Homo sapiens PLN, Phospholamban [P26678]

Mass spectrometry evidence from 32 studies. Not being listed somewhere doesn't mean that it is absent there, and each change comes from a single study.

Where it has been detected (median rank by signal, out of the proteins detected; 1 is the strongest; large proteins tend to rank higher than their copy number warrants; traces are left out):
* interventricular septum	no. 49 of 5400 (1 study)
* soleus muscle	no. 150 of 5800 (1 study)
* heart	no. 160 of 4200 (3 studies, 58 to 930)
* occipital artery	no. 280 of 4200 (1 study)
* temporal artery	no. 390 of 4200 (1 study)
* myocardium	no. 340 of 2800 (1 study)
* left ventricle	no. 540 of 5300 (4 studies, 260 to 810)
* skeletal muscle	no. 420 of 2700 (6 studies, 270 to 2000)
* skeletal muscle fibers	no. 370 of 2100 (4 studies, 260 to 1200)
* iPSC-derived cardiomyocytes	no. 460 of 3300 (3 studies, 260 to 5200)
* right ventricle myocardium	no. 440 of 2600 (1 study)
* cardiac organoids	no. 810 of 6600 (1 study)
* left ventricle myocardium	no. 540 of 2700 (1 study)
* type 1 skeletal muscle fibers	no. 500 of 1900 (1 study)
* thoracic aorta	no. 1100 of 6800 (1 study)
* type 2 skeletal muscle fibers	no. 600 of 1900 (1 study)
* heart left ventricle	no. 910 of 3100 (3 studies, 300 to 2400)

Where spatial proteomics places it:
* endoplasmic reticulum/sarcoplasmic reticulum	iPSC-CMs

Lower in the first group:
* long-term endurance training vs untrained, in men [vastus lateralis skeletal muscle of adult men]: 1.5-fold (n=9)